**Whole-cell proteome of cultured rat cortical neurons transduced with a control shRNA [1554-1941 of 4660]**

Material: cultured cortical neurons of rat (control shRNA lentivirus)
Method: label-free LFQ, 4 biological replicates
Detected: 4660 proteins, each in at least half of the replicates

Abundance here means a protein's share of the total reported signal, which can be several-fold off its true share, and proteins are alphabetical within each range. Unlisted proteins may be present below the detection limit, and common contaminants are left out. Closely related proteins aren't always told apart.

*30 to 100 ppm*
gene name,name
6430548M08Rikl,RIKEN cDNA 6430548M08 gene like
A0A0G2JSQ4,
A0A0G2JTW1,
Aacs,Acetoacetyl-CoA synthetase
Abcf1,ATP-binding cassette sub-family F member 1
Abcf2,ATP-binding cassette sub-family F member 2
Abhd6,Monoacylglycerol lipase ABHD6
Ablim1,Actin-binding LIM protein 1
Abracl,
Acp1,Low molecular weight phosphotyrosine protein phosphatase
Acsf2,"Medium-chain acyl-CoA ligase ACSF2, mitochondrial"
Acsl3,Fatty acid CoA ligase Acsl3
Acsl6,Long-chain-fatty-acid--CoA ligase 6
Acy1a,Aminoacylase-1A
Adgrl1,Adhesion G protein-coupled receptor L1
Adgrl3,Adhesion G protein-coupled receptor L3
Adprs,ADP-ribosylhydrolase ARH3
Agpat4,1-acyl-sn-glycerol-3-phosphate acyltransferase delta
Aip,AH receptor-interacting protein
Ak5,Adenylate kinase isoenzyme 5
Akap6,A-kinase anchor protein 6
Anapc1,Anaphase promoting complex subunit 1
Anxa1,Annexin A1
Anxa2,Annexin A2
Apmap,Adipocyte plasma membrane-associated protein
Appl1,"Adaptor protein, phosphotyrosine interacting with PH domain and leucine zipper 1"
Aprt,Adenine phosphoribosyltransferase
Arfgap1,ADP-ribosylation factor GTPase-activating protein 1
Arih1,E3 ubiquitin-protein ligase ARIH1
Arl6ip1,ADP-ribosylation factor like GTPase 6 interacting protein 1
Armc6,Armadillo repeat containing 6
Arpc5l,Actin-related protein 2/3 complex subunit 5-like protein
Asah1,Acid ceramidase
Asl,Argininosuccinate lyase
Atg3,Ubiquitin-like-conjugating enzyme ATG3
Atp13a1,Endoplasmic reticulum transmembrane helix translocase
Atp1b2,Sodium/potassium-transporting ATPase subunit beta-2
Atp2b3,Plasma membrane calcium-transporting ATPase 3
Atp2b4,Plasma membrane calcium-transporting ATPase 4
Atp5mg,"ATP synthase F(0) complex subunit g, mitochondrial"
Atp5mk,"ATP synthase F(0) complex subunit k, mitochondrial"
Atp6ap1,V-type proton ATPase subunit S1
Atp6v1g2,V-type proton ATPase subunit G
Atxn2,Ataxin 2
Baiap2,BAR/IMD domain-containing adapter protein 2
Bax,Apoptosis regulator BAX
Brox,BRO1 domain-containing protein BROX
Brsk1,Serine/threonine-protein kinase BRSK1
C1qtnf4,
C2cd2l,RCG58016
Cadm4,Cell adhesion molecule 4
Camlg,Guided entry of tail-anchored proteins factor CAMLG
Carm1,Histone-arginine methyltransferase CARM1
Caskin1,Caskin-1
Ccdc50,Coiled-coil domain-containing protein 50
Celf1,CUGBP Elav-like family member 1
Cep170b,Centrosomal protein 170B
Chd3,Chromodomain helicase DNA binding protein 3
Cirbp,Cold-inducible RNA-binding protein
Clic4,Chloride intracellular channel protein 4
Clint1,Enthoprotin
Clpp,ATP-dependent Clp protease proteolytic subunit
Clpx,"ATP-dependent clpX-like chaperone, mitochondrial"
Cluh,Clustered mitochondria protein homolog
Cntfr,Ciliary neurotrophic factor receptor subunit alpha
Commd3,COMM domain-containing protein 3
Commd8,COMM domain containing 8
Comt,Catechol O-methyltransferase
Cope,Coatomer subunit epsilon
Cops6,COP9 signalosome complex subunit 6
Copz1,Coatomer subunit zeta
Coq6,"Ubiquinone biosynthesis monooxygenase COQ6, mitochondrial"
Coro1b,Coronin-1B
Cpne6,Copine-6
Crk,Adapter molecule crk
Csdc2,Cold shock domain-containing protein C2
Csnk1e,non-specific serine/threonine protein kinase
Cstf2,Cleavage stimulation factor subunit 2
Ctps1,CTP synthase
Cttnbp2,Cortactin-binding protein 2
Cul4b,Cullin-4B
Dazap1,DAZ-associated protein 1
Dcaf7,
Dchs1,Protocadherin-16
Dctn3,Dynactin 3-like 1
Ddx46,Probable ATP-dependent RNA helicase DDX46
Dhcr7,7-dehydrocholesterol reductase
Dhx57,RNA helicase
Dip2c,Disco-interacting protein 2 homolog C
Diras2,
Dkc1,H/ACA ribonucleoprotein complex subunit DKC1
Dnajc13,DnaJ heat shock protein family (Hsp40) member C13
Dohh,Deoxyhypusine hydroxylase
Echs1,"Enoyl-CoA hydratase, mitochondrial"
Edil3,EGF-like repeat and discoidin I-like domain-containing protein 3
Eef1e1,
Eif1a,Eukaryotic translation initiation factor 1A
Eif2b2,Translation initiation factor eIF2B subunit beta
Eif3k,Eukaryotic translation initiation factor 3 subunit K
Eif3m,Eukaryotic translation initiation factor 3 subunit M
Eml1,Echinoderm microtubule-associated protein-like 1
Eml4,Echinoderm microtubule-associated protein-like 4
Ensa,Alpha-endosulfine
Eny2,Transcription and mRNA export factor ENY2
Epha5,Ephrin type-A receptor 5
Epn1,Epsin-1
Ero1a,ERO1-like protein alpha
Ethe1,
Evi5l,Ecotropic viral integration site 5-like
Exoc1,Exocyst complex component 1
Exoc3,Exocyst complex component 3
Exoc7,Exocyst complex component 7
Exog,"Nuclease EXOG, mitochondrial"
Fabp3,"Fatty acid-binding protein, heart"
Fads2,Acyl-CoA 6-desaturase
Faf2,FAS-associated factor 2
Fam120a,Family with sequence similarity 120 member A
Fam136a,Protein FAM136A
Fam169a,"Family with sequence similarity 169, member A"
Fam171a2,"Family with sequence similarity 171, member A2"
Fam3c,Protein FAM3C
Fbl,rRNA 2'-O-methyltransferase fibrillarin
Fbll1,Fibrillarin-like 1
Fdxr,"NADPH:adrenodoxin oxidoreductase, mitochondrial"
Fgd4,"FYVE, RhoGEF and PH domain-containing protein 4"
Fhl1,Four and a half LIM domains protein 1
Flot1,Flotillin-1
Fmr1,Fragile X messenger ribonucleoprotein 1
Fuca1,Tissue alpha-L-fucosidase
Fxr1,RNA-binding protein FXR1
G6pc,
Gabbr1,Gamma-aminobutyric acid type B receptor subunit 1
Gabra3,Gamma-aminobutyric acid receptor subunit alpha-3
Gabrb3,Gamma-aminobutyric acid receptor subunit beta-3
Gad1,Glutamate decarboxylase 1
Gak,Cyclin-G-associated kinase
Gatd1,Glutamine amidotransferase-like class 1 domain-containing protein 1
Gatm,"Glycine amidinotransferase, mitochondrial"
Gcsh,"Glycine cleavage system H protein, mitochondrial"
Gde1,Glycerophosphodiester phosphodiesterase 1
Gfm1,"Elongation factor G, mitochondrial"
Gfus,GDP-L-fucose synthase
Ggt7,Glutathione hydrolase 7
Gla,Alpha-galactosidase
Gna13,Guanine nucleotide-binding protein subunit alpha-13
Gnb5,Guanine nucleotide-binding protein subunit beta-5
Gnl1,Guanine nucleotide-binding protein-like 1
Gpc2,Glypican-2
Gria1,Glutamate receptor 1
Grip1,Glutamate receptor-interacting protein 1
Grk2,Beta-adrenergic receptor kinase 1
Gsr,Glutathione reductase
Gstm5,Glutathione S-transferase Mu 5
Gtf2i,General transcription factor II-I
Gtpbp1,GTP-binding protein 1
Gucy1a1,Guanylate cyclase soluble subunit alpha-1
Gucy1b1,Guanylate cyclase soluble subunit beta-1
H2afx,Histone H2A
H3-3b,Histone H3.3
Hacd3,Very-long-chain (3R)-3-hydroxyacyl-CoA dehydratase
Hadh,"Hydroxyacyl-coenzyme A dehydrogenase, mitochondrial"
Hap1,Huntingtin-associated protein 1
Hdac6,Protein deacetylase HDAC6
Hectd1,E3 ubiquitin-protein ligase
Hibadh,"3-hydroxyisobutyrate dehydrogenase, mitochondrial"
Hmgcl,"Hydroxymethylglutaryl-CoA lyase, mitochondrial"
Hook3,
Hras,GTPase HRas
Idi1,Isopentenyl-diphosphate Delta-isomerase 1
Igf2bp3,Insulin-like growth factor 2 mRNA binding protein 3
Igsf21,Immunoglobulin superfamily member 21
Impdh1,Inosine-5'-monophosphate dehydrogenase 1
Irf2bpl,Probable E3 ubiquitin-protein ligase IRF2BPL
Itfg1,T-cell immunomodulatory protein
Kidins220,Kinase D-interacting substrate of 220 kDa
Kif5a,Kinesin heavy chain isoform 5A
Kifap3,Kinesin-associated protein 3
Kras,GTPase KRas
Larp1,"La ribonucleoprotein 1, translational regulator"
Lcmt1,Leucine carboxyl methyltransferase 1
Lgalsl,Galectin
Llgl1,Lethal(2) giant larvae protein homolog 1
Lman2,Lman2 protein
Lrba,Lipopolysaccharide-responsive and beige-like anchor protein
Luc7l3,Luc7-like protein
Lzic,Protein LZIC
Manf,Mesencephalic astrocyte-derived neurotrophic factor
Map2k4,Dual specificity mitogen-activated protein kinase kinase 4
Map4k4,non-specific serine/threonine protein kinase
Mapk10,Mitogen-activated protein kinase 10
Mapk8,Mitogen-activated protein kinase 8
Mapk8ip3,C-Jun-amino-terminal kinase-interacting protein 3
Mark1,Serine/threonine-protein kinase MARK1
Mblac2,Acyl-coenzyme A thioesterase MBLAC2
Mccc2,"Methylcrotonoyl-CoA carboxylase beta chain, mitochondrial"
Mcu,Calcium uniporter protein
Mogs,Mannosyl-oligosaccharide glucosidase
Mpc2,Mitochondrial pyruvate carrier 2
Mpp2,MAGUK p55 subfamily member 2
Mrps22,Mitochondrial ribosomal protein S22
Mrps27,Small ribosomal subunit protein mS27
Mta2,"Metastasis-associated gene family, member 2"
Mtx1,Metaxin-1
Mtx2,Metaxin 2
Myo1b,Unconventional myosin-Ib
Myo6,Unconventional myosin-VI
Naa35,"N-alpha-acetyltransferase 35, NatC auxiliary subunit"
Naa50,N-alpha-acetyltransferase 50
Nae1,
Naxd,ATP-dependent (S)-NAD(P)H-hydrate dehydratase
Ncbp1,Nuclear cap-binding protein subunit 1
Ncln,BOS complex subunit NCLN
Ncoa5,Nuclear receptor coactivator 5
Ncs1,Neuronal calcium sensor 1
Ndufa5,NADH dehydrogenase [ubiquinone] 1 alpha subcomplex subunit 5
Ndufa7,NADH dehydrogenase [ubiquinone] 1 alpha subcomplex subunit 7
Ndufb3l1,NADH dehydrogenase [ubiquinone] 1 beta subcomplex subunit 3
Ndufb4,NADH dehydrogenase [ubiquinone] 1 beta subcomplex subunit 4
Ndufb6,
Ndufs8,"NADH dehydrogenase [ubiquinone] iron-sulfur protein 8, mitochondrial"
Ndufv3,NADH:ubiquinone oxidoreductase subunit V3
Nherf1,Na(+)/H(+) exchange regulatory cofactor NHE-RF1
Npc2,NPC intracellular cholesterol transporter 2
Nrbp1,Nuclear receptor-binding protein
Nrxn1,Neurexin-1
Nt5c3a,5-nucleotidase
Nucks1,Nuclear ubiquitous casein and cyclin-dependent kinase substrate 1
Nudt9,"ADP-ribose pyrophosphatase, mitochondrial"
Numbl,Numb-like protein
Nup155,Nuclear pore complex protein Nup155
Nup93,Nuclear pore complex protein Nup93
Ociad1,OCIA domain-containing protein 1
Osbp,Oxysterol-binding protein
Osgep,tRNA N6-adenosine threonylcarbamoyltransferase
Oxsr1,Serine/threonine-protein kinase OSR1
Pabpc4,Polyadenylate-binding protein
Paip1,Polyadenylate-binding protein-interacting protein 1
Pak2,Serine/threonine-protein kinase PAK 2
Palm2,
Panx1,Pannexin-1
Pcbp4,
Pclo,Protein piccolo
Pcm1,Pericentriolar material 1
Pcsk1n,ProSAAS
Pdlim5,PDZ and LIM domain protein 5
Pds5b,Sister chromatid cohesion protein PDS5 homolog B
Pdxdc1,Pyridoxal-dependent decarboxylase domain-containing protein 1
Pdxp,Chronophin
Pex14,Peroxisomal membrane protein PEX14
Pitrm1,Pitrilysin metalloproteinase 1
Plbd2,Putative phospholipase B-like 2
Plpbp,Pyridoxal phosphate homeostasis protein
Plppr3,Phospholipid phosphatase-related protein type 3
Plxna2,Plexin-A2
Plxna3,Plexin-A3
Pmm2,Phosphomannomutase
Pmpca,Mitochondrial-processing peptidase subunit alpha
Poldip2,Polymerase delta-interacting protein 2
Ppil1,Peptidyl-prolyl cis-trans isomerase
Ppm1h,Protein phosphatase 1H
Ppp1cb,Serine/threonine-protein phosphatase PP1-beta catalytic subunit
Ppp1cc,Serine/threonine-protein phosphatase PP1-gamma catalytic subunit
Ppp1r1a,Protein phosphatase 1 regulatory subunit 1A
Ppp6r3,"Protein phosphatase 6, regulatory subunit 3"
Praf2,PRA1 family protein
Prkaca,cAMP-dependent protein kinase catalytic subunit alpha
Prkar1a,cAMP-dependent protein kinase type I-alpha regulatory subunit
Prpf40a,Pre-mRNA-processing factor 40 homolog A
Prpf6,Pre-mRNA-processing factor 6
Psap,Prosaposin
Psma3,Proteasome subunit alpha type-3
Psmb4,Proteasome subunit beta type-4
Psph,Phosphoserine phosphatase
Ptgfrn,Prostaglandin F2 receptor negative regulator
Ptpn23,Tyrosine-protein phosphatase non-receptor type 23
Puf60,Poly(U)-binding-splicing factor PUF60
Pura,Transcriptional activator protein Pur-alpha
Qki,KH domain-containing RNA-binding protein QKI
Rab21,Ras-related protein Rab-21
Rab31,Ras-related protein Rab-31
Rab5a,Ras-related protein Rab-5A
Rab5b,small monomeric GTPase
Rab6b,Ras-related protein Rab-6B
Ranbp3,RAN binding protein 3
Rapgef2,Rap guanine nucleotide exchange factor 2
Rasa1,Ras GTPase-activating protein 1
Rasal1,RAS protein activator like 1
Rasgrp2,RAS guanyl-releasing protein 2
Rbm25l1,
Rbm3,RNA-binding protein 3
Rbm8a,RNA-binding protein 8A
Rdx,Radixin
Rgs7,Regulator of G-protein signaling 7
Rhot1,Mitochondrial Rho GTPase
Rida,2-iminobutanoate/2-iminopropanoate deaminase
Rpl22,Large ribosomal subunit protein eL22
Rpl35,Large ribosomal subunit protein uL29
Rpl38,Large ribosomal subunit protein eL38
Rps15,Small ribosomal subunit protein uS19
Rps24,Small ribosomal subunit protein eS24
Rps29,Small ribosomal subunit protein uS14
Rps6ka5,non-specific serine/threonine protein kinase
Rras2,RAS related 2
Rtca,RNA 3'-terminal phosphate cyclase
Rufy2,RUN and FYVE domain containing 2
Sacs,Sacsin
Sart3,"Spliceosome associated factor 3, U4/U6 recycling protein"
Scai,Protein SCAI
Scfd1,Sec1 family domain-containing protein 1
Scg3,Secretogranin-3
Scyl1,N-terminal kinase-like protein
Sdcbp,Syntenin-1
Sec16a,Protein transport protein sec16
Sec24b,"SEC24 homolog B, COPII coat complex component"
Sec61b,
Sel1l,Protein sel-1 homolog 1
Sf3a2,Splicing factor 3A subunit 2
Sfr1,Swi5-dependent recombination DNA repair protein 1 homolog
Sirt2,NAD-dependent protein deacetylase sirtuin-2
Slc12a5,Solute carrier family 12 member 5
Slc12a9,Solute carrier family 12 member 9
Slc25a11,Mitochondrial 2-oxoglutarate/malate carrier protein
Slc25a20,Mitochondrial carnitine/acylcarnitine carrier protein
Slc2a3,"Solute carrier family 2, facilitated glucose transporter member 3"
Slc30a9,
Slc9a6,Sodium/hydrogen exchanger 6
Smarca5,
Smchd1,Structural maintenance of chromosomes flexible hinge domain containing 1
Smu1,WD40 repeat-containing protein SMU1
Snrpa1,Small nuclear ribonucleoprotein polypeptide A'
Snrpb2,Small nuclear ribonucleoprotein polypeptide B2
Snx1,Sorting nexin-1
Snx12,Sorting nexin 12
Snx4,Sorting nexin 4
Sorbs1,Sorbin and SH3 domain containing 1
Spag9,C-Jun-amino-terminal kinase-interacting protein 4
Sri,LOC683667 protein
Srsf5,Serine/arginine-rich splicing factor 5
Ssr4,Translocon-associated protein subunit delta
Stat3,Signal transducer and activator of transcription 3
Strbp,Spermatid perinuclear RNA-binding protein
Strip1,Striatin-interacting protein 1
Stt3a,Dolichyl-diphosphooligosaccharide--protein glycosyltransferase subunit STT3A
Suclg2,Succinyl-CoA ligase subunit beta
Sult4a1,Sulfotransferase 4A1
Sun2,Sad1 and UNC84 domain containing 2
Sv2b,Synaptic vesicle glycoprotein 2B
Svip,Small VCP/p97-interacting protein
Syn3,Synapsin-3
Tbc1d10b,"TBC1 domain family, member 10b"
Tbce,Tubulin-specific chaperone E
Tcea1,Transcription elongation factor A protein 1
Tex10,Testis expressed 10
Tial1,Nucleolysin TIAR
Tm9sf4,Transmembrane 9 superfamily member 4
Tmed2,Transmembrane emp24 domain-containing protein 2
Tnpo3,Transportin 3
Tollip,Toll-interacting protein
Tomm34,Mitochondrial import receptor subunit TOM34
Tomm40,Mitochondrial import receptor subunit TOM40 homolog
Tpd52,Tumor protein D52
Trim67,Tripartite motif-containing 67
Trip12,E3 ubiquitin-protein ligase TRIP12
Tspan7,Tetraspanin
Ttyh3,Protein tweety homolog
Uba3,NEDD8-activating enzyme E1 catalytic subunit
Uba5,Ubiquitin-like modifier-activating enzyme 5
Ube2d1,Ubiquitin-conjugating enzyme E2 D1
Ube2d3,Ubiquitin-conjugating enzyme E2 D3
Ube2k,Ubiquitin-conjugating enzyme E2K
Ube2z,Ubiquitin-conjugating enzyme E2 Z
Ubl4a,Ubiquitin-like protein 4A
Ubtf,Nucleolar transcription factor 1
Ufm1,Ubiquitin-fold modifier 1
Umps,
Usp47,Ubiquitin carboxyl-terminal hydrolase
Vac14,Protein VAC14 homolog
Vbp1,
Vps11,Vacuolar protein sorting-associated protein 11 homolog
Vps33b,Vacuolar protein sorting-associated protein 33B
Vps52,Vacuolar protein sorting-associated protein 52 homolog
Vti1b,Vesicle transport through interaction with t-SNAREs homolog 1B
Wnk2,non-specific serine/threonine protein kinase
Xpo7,Exportin 7
Xrn2,5'-3' exoribonuclease
Yme1l1,ATP-dependent zinc metalloprotease YME1L1
Zfp428,Zinc finger protein 428
Zfp512,Zinc finger protein 512